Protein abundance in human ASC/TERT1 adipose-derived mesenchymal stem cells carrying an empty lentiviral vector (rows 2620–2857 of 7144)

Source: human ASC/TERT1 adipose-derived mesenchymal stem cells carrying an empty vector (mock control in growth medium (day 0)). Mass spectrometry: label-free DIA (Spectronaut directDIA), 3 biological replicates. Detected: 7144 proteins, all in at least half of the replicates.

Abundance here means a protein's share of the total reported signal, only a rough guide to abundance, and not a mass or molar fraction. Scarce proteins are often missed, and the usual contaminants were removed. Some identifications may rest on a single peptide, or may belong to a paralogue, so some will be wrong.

Small ribosomal subunit protein mS34 (MRPS34): 29 ppm; HLA class I histocompatibility antigen, alpha chain E (HLA-E): 29 ppm; U2 small nuclear ribonucleoprotein B'' (SNRPB2): 29 ppm; DnaJ homolog subfamily C member 2 (DNAJC2): 29 ppm; Tumor necrosis factor alpha-induced protein 2 (TNFAIP2): 29 ppm; MOB-like protein phocein (MOB4): 29 ppm; E3 ubiquitin-protein ligase RING2 (RNF2): 29 ppm; DnaJ homolog subfamily B member 12 (DNAJB12): 29 ppm; Oxysterol-binding protein-related protein 8 (OSBPL8): 29 ppm; Histone acetyltransferase type B catalytic subunit (HAT1): 29 ppm; Ubiquitin domain-containing protein UBFD1 (UBFD1): 29 ppm; All-trans-retinol dehydrogenase [NAD(+)] ADH1B (ADH1B): 29 ppm; Uveal autoantigen with coiled-coil domains and ankyrin repeats (UACA): 29 ppm.
Triple functional domain protein (TRIO): 29 ppm; Acylglycerol kinase, mitochondrial (AGK): 29 ppm; Polypyrimidine tract-binding protein 2 (PTBP2): 29 ppm; DNA-directed RNA polymerases I and III subunit RPAC1 (POLR1C): 29 ppm; Spartin (SPART): 29 ppm; Exosome complex component MTR3 (EXOSC6): 29 ppm; NADH-cytochrome b5 reductase 1 (CYB5R1): 29 ppm; ATP-binding cassette sub-family F member 2 (ABCF2): 29 ppm; Small ribosomal subunit protein mS26 (MRPS26): 29 ppm; Pre-mRNA-splicing factor ATP-dependent RNA helicase PRP16 (DHX38): 29 ppm; Ferritin light chain (FTL): 29 ppm; RNA-binding protein Musashi homolog 2 (MSI2): 29 ppm; RNA-binding protein 28 (RBM28): 29 ppm.
Endoplasmic reticulum lectin 1 (ERLEC1): 29 ppm; Transmembrane emp24 domain-containing protein 3 (TMED3): 29 ppm; Germinal-center associated nuclear protein (MCM3AP): 29 ppm; Small ribosomal subunit protein uS9m (MRPS9): 29 ppm; SH3 and PX domain-containing protein 2A (SH3PXD2A): 29 ppm; Deoxyribonuclease-1-like 1 (DNASE1L1): 29 ppm; CYFIP-related Rac1 interactor B (CYRIB): 29 ppm; Pyridoxine-5'-phosphate oxidase (PNPO): 29 ppm; Protein pelota homolog (PELO): 29 ppm; Zinc finger protein-like 1 (ZFPL1): 29 ppm; Signal peptide peptidase (HM13): 29 ppm; WW domain-binding protein 11 (WBP11): 29 ppm; Merlin (NF2): 29 ppm.
Polymerase delta-interacting protein 3 (POLDIP3): 29 ppm; Bcl2-associated agonist of cell death (BAD): 28 ppm; E3 ubiquitin-protein ligase RING1 (RING1): 28 ppm; WD repeat-containing protein 3 (WDR3): 28 ppm; Cullin-1 (CUL1): 28 ppm; Regulator of cell cycle RGCC (RGCC): 28 ppm; Intraflagellar transport protein 25 homolog (IFT25): 28 ppm; Vesicle transport protein SEC20 (BNIP1): 28 ppm; Isochorismatase domain-containing protein 1 (ISOC1): 28 ppm; Multiple epidermal growth factor-like domains protein 9 (MEGF9): 28 ppm; Chymotrypsinogen B (CTRB1/CTRB2): 28 ppm; Disabled homolog 2 (DAB2): 28 ppm; Heat shock 70 kDa protein 1-like (HSPA1L): 28 ppm.
Ras-related protein Rab-7L1 (RAB29): 28 ppm; Epsin-2 (EPN2): 28 ppm; Protein Shroom1 (SHROOM1): 28 ppm; Mediator of RNA polymerase II transcription subunit 19 (MED19): 28 ppm; Sulfiredoxin-1 (SRXN1): 28 ppm; RNA polymerase-associated protein RTF1 homolog (RTF1): 28 ppm; NF-kappa-B essential modulator (IKBKG): 28 ppm; Probable E3 ubiquitin-protein ligase HERC4 (HERC4): 28 ppm; Golgin subfamily A member 5 (GOLGA5): 28 ppm; Acyl-coenzyme A thioesterase 8 (ACOT8): 28 ppm; ADP-ribosylation factor GTPase-activating protein 3 (ARFGAP3): 28 ppm; Mitochondrial import receptor subunit TOM22 homolog (TOMM22): 28 ppm; Serine/threonine-protein kinase PRP4 homolog (PRP4K): 28 ppm.
Phosphoribosyltransferase domain-containing protein 1 (PRTFDC1): 28 ppm; Protein phosphatase 1G (PPM1G): 28 ppm; Serine/threonine-protein phosphatase PP1-beta catalytic subunit (PPP1CB): 28 ppm; Medium-chain specific acyl-CoA dehydrogenase, mitochondrial (ACADM): 28 ppm; Cullin-4A (CUL4A): 28 ppm; EKC/KEOPS complex subunit GON7 (GON7): 28 ppm; Serine/threonine-protein kinase 4 (STK4): 28 ppm; Unconventional myosin-IXb (MYO9B): 28 ppm; Vesicle-associated membrane protein 7 (VAMP7): 28 ppm; Acyl-CoA (8-3)-desaturase (FADS1): 28 ppm; DDRGK domain-containing protein 1 (DDRGK1): 28 ppm; Ribosome quality control complex subunit NEMF (NEMF): 28 ppm; Serine/threonine-protein kinase 10 (STK10): 28 ppm.
Kinesin light chain 2 (KLC2): 28 ppm; Ribosomal biogenesis protein LAS1L (LAS1L): 28 ppm; RNA-binding protein 42 (RBM42): 28 ppm; UBX domain-containing protein 4 (UBXN4): 28 ppm; Methylcrotonoyl-CoA carboxylase beta chain, mitochondrial (MCCC2): 28 ppm; Scavenger receptor cysteine-rich type 1 protein M130 (CD163): 28 ppm; Zinc finger Ran-binding domain-containing protein 2 (ZRANB2): 28 ppm; Microfibrillar-associated protein 1 (MFAP1): 28 ppm; U6 snRNA-associated Sm-like protein LSm4 (LSM4): 28 ppm; Vacuolar protein sorting-associated protein 37C (VPS37C): 28 ppm; Formin-binding protein 1 (FNBP1): 28 ppm; Rab5 GDP/GTP exchange factor (RABGEF1): 28 ppm; Vacuolar protein sorting-associated protein 52 homolog (VPS52): 28 ppm.
WD repeat-containing protein 5 (WDR5): 28 ppm; Carbamoyl-phosphate synthase [ammonia], mitochondrial (CPS1): 28 ppm; NADH dehydrogenase [ubiquinone] 1 alpha subcomplex subunit 12 (NDUFA12): 28 ppm; Large subunit GTPase 1 homolog (LSG1): 28 ppm; NADH dehydrogenase [ubiquinone] 1 beta subcomplex subunit 3 (NDUFB3): 27 ppm; Ankyrin repeat domain-containing protein 17 (ANKRD17): 27 ppm; Trafficking protein particle complex subunit 1 (TRAPPC1): 27 ppm; Ribosome biogenesis regulatory protein homolog (RRS1): 27 ppm; Casein kinase II subunit alpha (CSNK2A1): 27 ppm; PDZ and LIM domain protein 3 (PDLIM3): 27 ppm; LRRN4 C-terminal-like protein (LRRN4CL): 27 ppm; Polycystin-1 (PKD1): 27 ppm; TBC1 domain family member 13 (TBC1D13): 27 ppm.
Methylcrotonoyl-CoA carboxylase subunit alpha, mitochondrial (MCCC1): 27 ppm; Ribonuclease P protein subunit p25-like protein (RPP25L): 27 ppm; Vesicle transport through interaction with t-SNAREs homolog 1B (VTI1B): 27 ppm; BAR/IMD domain-containing adapter protein 2 (BAIAP2): 27 ppm; Nucleoporin p58/p45 (NUP58): 27 ppm; Interleukin-1 receptor-associated kinase 4 (IRAK4): 27 ppm; Gamma-taxilin (TXLNG): 27 ppm; THO complex subunit 1 (THOC1): 27 ppm; Delta-1-pyrroline-5-carboxylate dehydrogenase, mitochondrial (ALDH4A1): 27 ppm; DDB1- and CUL4-associated factor 5 (DCAF5): 27 ppm; Serine/threonine-protein kinase N1 (PKN1): 27 ppm; PH-interacting protein (PHIP): 27 ppm; Uncharacterized protein C1orf198 (C1orf198): 27 ppm.
Plasma alpha-L-fucosidase (FUCA2): 27 ppm; Transmembrane protein 115 (TMEM115): 27 ppm; Transmembrane protein 11, mitochondrial (TMEM11): 27 ppm; Tetratricopeptide repeat protein 38 (TTC38): 27 ppm; Nucleolar protein 10 (NOL10): 27 ppm; Mitochondrial import inner membrane translocase subunit TIM14 (DNAJC19): 27 ppm; Protein transport protein Sec24B (SEC24B): 27 ppm; ER membrane protein complex subunit 4 (EMC4): 27 ppm; TBC1 domain family member 23 (TBC1D23): 27 ppm; Low-density lipoprotein receptor-related protein 10 (LRP10): 27 ppm; Microtubule cross-linking factor 1 (MTCL1): 27 ppm; Selenoprotein F (SELENOF): 27 ppm; CD2 antigen cytoplasmic tail-binding protein 2 (CD2BP2): 27 ppm.
Serine/arginine-rich splicing factor 11 (SRSF11): 27 ppm; Secernin-2 (SCRN2): 27 ppm; Ras-associated and pleckstrin homology domains-containing protein 1 (RAPH1): 27 ppm; Gamma-aminobutyric acid receptor-associated protein-like 2 (GABARAPL2): 27 ppm; Periodic tryptophan protein 1 homolog (PWP1): 27 ppm; Corrinoid adenosyltransferase MMAB (MMAB): 27 ppm; Glucocorticoid receptor (NR3C1): 27 ppm; Protein arginine N-methyltransferase 5 (PRMT5): 27 ppm; Polyhomeotic-like protein 2 (PHC2): 27 ppm; Protein Shroom2 (SHROOM2): 27 ppm; Molybdopterin synthase sulfur carrier subunit (MOCS2): 27 ppm; Transforming acidic coiled-coil-containing protein 1 (TACC1): 27 ppm; DNA topoisomerase I, mitochondrial (TOP1MT): 27 ppm.
Disks large homolog 1 (DLG1): 27 ppm; Ribonucleases P/MRP protein subunit POP1 (POP1): 27 ppm; CCAAT/enhancer-binding protein zeta (CEBPZ): 27 ppm; Sorting nexin-8 (SNX8): 27 ppm; Periodic tryptophan protein 2 homolog (PWP2): 27 ppm; Protein phosphatase inhibitor 2 (PPP1R2): 27 ppm; N-terminal kinase-like protein (SCYL1): 27 ppm; Pre-mRNA-splicing factor 38A (PRPF38A): 27 ppm; Eukaryotic translation initiation factor 1b (EIF1B): 27 ppm; Sepiapterin reductase (SPR): 27 ppm; Conserved oligomeric Golgi complex subunit 3 (COG3): 27 ppm; Serine/threonine-protein kinase Nek7 (NEK7): 27 ppm; Heat shock 70 kDa protein 13 (HSPA13): 27 ppm.
Usherin (USH2A): 27 ppm; Endothelin-converting enzyme 1 (ECE1): 26 ppm; Glutathione S-transferase theta-2 (GSTT2/GSTT2B): 26 ppm; Mitochondrial import receptor subunit TOM20 homolog (TOMM20): 26 ppm; Adenosine kinase (ADK): 26 ppm; Mini-chromosome maintenance complex-binding protein (MCMBP): 26 ppm; Protein XRP2 (RP2): 26 ppm; Zinc finger protein 428 (ZNF428): 26 ppm; TATA element modulatory factor (TMF1): 26 ppm; Fibrillin-1 (FBN1): 26 ppm; Regulator of microtubule dynamics protein 3 (RMDN3): 26 ppm; Tight junction protein 1 (TJP1): 26 ppm; FERM, ARHGEF and pleckstrin domain-containing protein 1 (FARP1): 26 ppm.
NADH dehydrogenase [ubiquinone] iron-sulfur protein 5 (NDUFS5): 26 ppm; Double-strand-break repair protein rad21 homolog (RAD21): 26 ppm; Cytosolic iron-sulfur assembly component 2A (CIAO2A): 26 ppm; UBX domain-containing protein 6 (UBXN6): 26 ppm; E3 ubiquitin-protein ligase ARIH1 (ARIH1): 26 ppm; Transmembrane protein 87A (TMEM87A): 26 ppm; Decreased expression in renal and prostate cancer protein (DERPC): 26 ppm; Pre-mRNA 3'-end-processing factor FIP1 (FIP1L1): 26 ppm; Condensin complex subunit 2 (NCAPH): 26 ppm; THO complex subunit 7 (THOC7): 26 ppm; STE20/SPS1-related proline-alanine-rich protein kinase (STK39): 26 ppm; Integrin alpha-4 (ITGA4): 26 ppm; Ceramide transfer protein (CERT1): 26 ppm.
Pre-mRNA-splicing factor RBM22 (RBM22): 26 ppm; Nexilin (NEXN): 26 ppm; Large ribosomal subunit protein bL20m (MRPL20): 26 ppm; Calcium/calmodulin-dependent protein kinase type II subunit gamma (CAMK2G): 26 ppm; Anoctamin-6 (ANO6): 26 ppm; mRNA cap guanine-N(7) methyltransferase (RNMT): 26 ppm; Putative uncharacterized protein FLJ43343 (Q6ZUT4): 26 ppm; Rab11 family-interacting protein 5 (RAB11FIP5): 26 ppm; Glycolipid transfer protein (GLTP): 26 ppm; Non-histone chromosomal protein HMG-14 (HMGN1): 26 ppm; Lethal(2) giant larvae protein homolog 1 (LLGL1): 26 ppm; 3-oxoacyl-[acyl-carrier-protein] synthase, mitochondrial (OXSM): 26 ppm; Vacuolar protein sorting-associated protein 45 (VPS45): 26 ppm.
Large ribosomal subunit protein uL23m (MRPL23): 26 ppm; Iron-sulfur cluster assembly 2 homolog, mitochondrial (ISCA2): 26 ppm; Interferon-induced GTP-binding protein Mx2 (MX2): 26 ppm; B-cell lymphoma/leukemia 10 (BCL10): 26 ppm; ATPase family gene 2 protein homolog A (AFG2A): 26 ppm; Nucleoporin Nup43 (NUP43): 26 ppm; Runt-related transcription factor 2 (RUNX2): 26 ppm; Dual serine/threonine and tyrosine protein kinase (DSTYK): 26 ppm; Plexin-A1 (PLXNA1): 26 ppm; Histone deacetylase 7 (HDAC7): 26 ppm; Serine/threonine-protein kinase A-Raf (ARAF): 26 ppm; Glycosylated lysosomal membrane protein (GLMP): 26 ppm; ADP-ribosylation factor-like protein 2-binding protein (ARL2BP): 26 ppm.
Delta(14)-sterol reductase LBR (LBR): 26 ppm; Shiftless antiviral inhibitor of ribosomal frameshifting protein (SHFL): 26 ppm; Patatin-like phospholipase domain-containing protein 6 (PNPLA6): 26 ppm; Derlin-1 (DERL1): 26 ppm; Cytochrome c oxidase assembly factor 3 homolog, mitochondrial (COA3): 26 ppm; E3 ubiquitin-protein ligase PPP1R11 (PPP1R11): 26 ppm; tRNA N6-adenosine threonylcarbamoyltransferase (OSGEP): 26 ppm; NAD kinase 2, mitochondrial (NADK2): 26 ppm; RanBP-type and C3HC4-type zinc finger-containing protein 1 (RBCK1): 25 ppm; Protein bicaudal D homolog 2 (BICD2): 25 ppm; Protein disulfide isomerase CRELD2 (CRELD2): 25 ppm; Starch-binding domain-containing protein 1 (STBD1): 25 ppm; Transmembrane protein 205 (TMEM205): 25 ppm.
Pigment epithelium-derived factor (SERPINF1): 25 ppm; Metalloproteinase inhibitor 3 (TIMP3): 25 ppm; 5'-AMP-activated protein kinase subunit gamma-1 (PRKAG1): 25 ppm; Gap junction alpha-1 protein (GJA1): 25 ppm; Mitotic spindle assembly checkpoint protein MAD1 (MAD1L1): 25 ppm; GSK3B-interacting protein (GSKIP): 25 ppm; Pseudouridylate synthase 1 homolog (PUS1): 25 ppm; PITH domain-containing protein 1 (PITHD1): 25 ppm; E3 ubiquitin-protein ligase makorin-2 (MKRN2): 25 ppm; Exosome complex component RRP42 (EXOSC7): 25 ppm; Mitochondrial import inner membrane translocase subunit Tim21 (TIMM21): 25 ppm; V-type proton ATPase subunit B, kidney isoform (ATP6V1B1): 25 ppm; DNA damage-binding protein 2 (DDB2): 25 ppm.
Lumican (LUM): 25 ppm; SLAIN motif-containing protein 2 (SLAIN2): 25 ppm; Synaptophysin-like protein 1 (SYPL1): 25 ppm; Sperm-associated antigen 7 (SPAG7): 25 ppm.